Streptococcus pneumoniae tsaD (tRNA N6-adenosine threonylcarbamoyltransferase)

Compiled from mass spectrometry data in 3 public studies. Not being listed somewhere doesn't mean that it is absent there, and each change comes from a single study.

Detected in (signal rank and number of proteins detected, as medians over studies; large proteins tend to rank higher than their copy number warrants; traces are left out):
• cultured cells | rank 570 of 1200 (2 studies, 500 to 640)

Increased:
• cultures of Streptococcus pneumoniae strain 947 | RPMI with glucose vs serum | 1.9x (n=6)
• cultures of Streptococcus pneumoniae strain 947 | RPMI with galactose vs serum | 2.2x (n=6)